## PI 16:0_20:4

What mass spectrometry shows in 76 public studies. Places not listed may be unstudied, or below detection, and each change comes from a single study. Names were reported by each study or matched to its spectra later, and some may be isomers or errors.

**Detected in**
blood plasma (Homo sapiens); 8 studies
liver (Mus musculus); 6 studies
blood plasma (Mus musculus); 5 studies
HEK293 cells (Homo sapiens); 2 studies
blood serum (Homo sapiens); 2 studies
left ventricle (Homo sapiens); 2 studies
iPSC-derived microglia (Homo sapiens); 2 studies
heart (Mus musculus); 2 studies
brain (Mus musculus); 2 studies
ear skin (Mus musculus); 2 studies
skeletal muscle (Mus musculus); 2 studies
white adipose tissue (Mus musculus); 2 studies
basal ganglia (Mus musculus); 2 studies
cerebellum (Mus musculus); 2 studies
cerebral cortex (Mus musculus); 2 studies
hippocampus (Mus musculus); 2 studies
hypothalamus (Mus musculus); 2 studies
medulla (Mus musculus); 2 studies
midbrain (Mus musculus); 2 studies
olfactory bulb (Mus musculus); 2 studies
pons (Mus musculus); 2 studies
thalamus (Mus musculus); 2 studies
cerebrum (Mus musculus); 2 studies
right ventricle (Ovis aries); 2 studies
17CM98 cells (Canis lupus familiaris); 1 study
Abram cells (Canis lupus familiaris); 1 study
Angus cells (Canis lupus familiaris); 1 study
Bliley cells (Canis lupus familiaris); 1 study
CML10C2 cells (Canis lupus familiaris); 1 study
CML6M cells (Canis lupus familiaris); 1 study
CMT12 cells (Canis lupus familiaris); 1 study
CMT27 cells (Canis lupus familiaris); 1 study
CTAC cells (Canis lupus familiaris); 1 study
Cindy-HSA cells (Canis lupus familiaris); 1 study
D17 cells (Canis lupus familiaris); 1 study
DH82 cells (Canis lupus familiaris); 1 study
Den-HSA cells (Canis lupus familiaris); 1 study
Gracie cells (Canis lupus familiaris); 1 study
HMPOS cells (Canis lupus familiaris); 1 study
Jones cells (Canis lupus familiaris); 1 study
Kinsey cells (Canis lupus familiaris); 1 study
McKinley cells (Canis lupus familiaris); 1 study
Moresco cells (Canis lupus familiaris); 1 study
Nike cells (Canis lupus familiaris); 1 study
OS24 cells (Canis lupus familiaris); 1 study
OSA8 cells (Canis lupus familiaris); 1 study
PARKS cells (Canis lupus familiaris); 1 study
SB cells (Canis lupus familiaris); 1 study
STSA-1 cells (Canis lupus familiaris); 1 study
Tyler1 cells (Canis lupus familiaris); 1 study
Tyler2 cells (Canis lupus familiaris); 1 study
Yamane cells (Canis lupus familiaris); 1 study
skeletal muscle (Danio rerio); 1 study
dried blood spots (Homo sapiens); 1 study
K562 cells (Homo sapiens); 1 study
tongue (Homo sapiens); 1 study
subcutaneous adipose tissue (Homo sapiens); 1 study
visceral adipose tissue (Homo sapiens); 1 study
A375 cells (Homo sapiens); 1 study
A549 cells (Homo sapiens); 1 study
A549 cells (Homo sapiens with Rickettsia parkeri); 1 study
hippocampus (Homo sapiens); 1 study
HCT116 spheroids (Homo sapiens); 1 study
HT-29 spheroids (Homo sapiens); 1 study
MDA-MB-231 cells (Homo sapiens); 1 study
aortic valve (Homo sapiens); 1 study
U2OS cells (Homo sapiens); 1 study
MIA PaCa-2 cells (Homo sapiens); 1 study
blood (Homo sapiens); 1 study
HAP1 cells (Homo sapiens); 1 study
Hep3B cells (Homo sapiens); 1 study
RCC4 cells (Homo sapiens); 1 study
dorsolateral prefrontal cortex (Homo sapiens); 1 study
HT-1080 cells (Homo sapiens); 1 study
adipocyte spheroids (Homo sapiens); 1 study
glioblastoma stem cells (Homo sapiens); 1 study
microglia (Homo sapiens); 1 study
MCF10A cells (Homo sapiens); 1 study
white adipose tissue (Homo sapiens); 1 study
liver (Macaca fascicularis); 1 study
blood serum (Macaca fascicularis); 1 study
hepatic portal vein serum (Macaca fascicularis); 1 study
brain (Mesocricetus auratus); 1 study
C2C12 cells (Mus musculus); 1 study
adrenal gland (Mus musculus); 1 study
brown adipose tissue (Mus musculus); 1 study
eye (Mus musculus); 1 study
kidney (Mus musculus); 1 study
small intestine (Mus musculus); 1 study
testis (Mus musculus); 1 study
NIH-3T3 cells (Mus musculus); 1 study
skin (Mus musculus); 1 study
retina (Mus musculus); 1 study
lung airways (Mus musculus); 1 study
lung (Mus musculus); 1 study
lung (Mus musculus with Mycobacterium tuberculosis); 1 study
adipose tissue (Mus musculus); 1 study
KPC cells (Mus musculus); 1 study
blood serum (Mus musculus); 1 study
heart ventricle (Mus musculus); 1 study
liver tumor (Mus musculus); 1 study
microglia (Mus musculus); 1 study
bone marrow-derived macrophages (Mus musculus); 1 study
cortex (Mus musculus); 1 study
spleen (Myotis lucifugus); 1 study
spleen (Myotis lucifugus with Pseudogymnoascus destructans); 1 study
blood serum (Rattus norvegicus); 1 study
blood plasma (Rattus norvegicus); 1 study
hippocampus (Rattus norvegicus); 1 study
heart (Rattus norvegicus); 1 study
kidney (Rattus norvegicus); 1 study
lung (Rattus norvegicus); 1 study
liver (Rattus norvegicus); 1 study
brown adipose tissue (Rattus norvegicus); 1 study
white adipose tissue (Rattus norvegicus); 1 study
optic tectum (Xenopus laevis); 1 study

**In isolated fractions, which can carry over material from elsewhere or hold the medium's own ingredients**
skeletal muscle, mitochondria (Homo sapiens); 1 study
heart, mitochondria (Mus musculus); 1 study
blood plasma, lipoprotein fractions (Mus musculus); 1 study
kidney cortex, mitochondria (Rattus norvegicus); 1 study

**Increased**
human HCT 116 colon carcinoma cells; outer layer of 3D spheroid vs 2D monolayer: 1.6-fold (n=4)
lung of adult female BALB/c mice; 4 weeks after Mycobacterium tuberculosis infection vs uninfected: 2.4-fold (n=6)
lung of adult female BALB/c mice; 12 weeks after Mycobacterium tuberculosis infection vs uninfected: 3.3-fold (n=5)
human MDA-MB-231 breast cancer cells; Zeb1 stable knockdown vs shCtrl control: 3-fold (n=9)

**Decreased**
human A375 melanoma cells; ranolazine vs no ranolazine, in vemurafenib-resistant cells: 1.8-fold (n=4)
blood plasma of 26-week-old female mice; alkylglycerol diet vs standard chow, in dilated cardiomyopathy: 1.8-fold (n=7)
blood plasma of 26-week-old female mice; alkylglycerol diet vs standard chow, in non-transgenic mice: 2.2-fold (n=11)
blood plasma of 26-week-old male mice; alkylglycerol diet vs standard chow, in dilated cardiomyopathy: 1.8-fold (n=8)
blood plasma of adult male FVB/NJ mice; streptozotocin-induced diabetes (16 weeks) vs non-diabetic vehicle: 2-fold (n=6)
ear skin of 8-10 week old male C57BL/6J mice; Fads2 knockout vs wild type: 2.5-fold (n=3)
eye of 8-10 week old male C57BL/6J mice; Fads2 knockout vs wild type: 3-fold (n=3)
human RKI1 patient-derived glioblastoma stem cells; CMPD1 (25 µM, 14 days) persister cells vs untreated parent cells: 2.4-fold (n=3)
human Hep3B cells expressing wild-type PNPLA3; oleic acid (24 h) vs basal medium, in wild-type PNPLA3 cells: 3.4-fold (n=12)
human Hep3B cells expressing PNPLA3(I148M); oleic acid (24 h) vs basal medium, in PNPLA3(I148M) cells: 3.1-fold (n=12)
kidney of 8-10 week old male C57BL/6J mice; Fads2 knockout vs wild type: 2-fold (n=3)
liver of 8-10 week old male C57BL/6J mice; Fads2 knockout vs wild type: 2.4-fold (n=3)
liver of 6-week-old male C57BL/6J mice; Scd1-defective (Scd1 ab-2J) vs wild type: 1.5-fold (n=5)
liver of adult male mice; chronic 10% CCl4 vs olive oil control: 2.2-fold (n=6)
liver of adult male mice; acute 1% CCl4 vs olive oil control: 2.1-fold (n=6)
liver of adult male mice; acute 5% CCl4 vs olive oil control: 1.9-fold (n=6)
mouse NIH-3T3 fibroblasts; cycloheximide (24 h) vs DMSO vehicle: 1.6-fold (n=3)
mouse NIH-3T3 fibroblasts; serum-free medium (48 h) vs DMSO vehicle in serum-containing medium: 1.6-fold (n=3)
small intestine of 8-10 week old male C57BL/6J mice; Fads2 knockout vs wild type: 6.5-fold (n=3)
primary human subcutaneous white preadipocytes expanded in culture and differentiated into adipocytes; 3 days after induction of differentiation vs preadipocytes: 1.8-fold (n=3)
testis of 8-10 week old male C57BL/6J mice; Fads2 knockout vs wild type: 2-fold (n=3)
white adipose tissue of 8-10 week old male C57BL/6J mice; Fads2 knockout vs wild type: 2.1-fold (n=3)
white abdominal fat of 6-week-old male C57BL/6J mice; Scd1-defective (Scd1 ab-2J) vs wild type: 2.8-fold (n=5)

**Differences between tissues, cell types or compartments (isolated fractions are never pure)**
Mus musculus; cerebellum vs cerebral cortex, both 16 weeks old: 1.5-fold lower (n=16)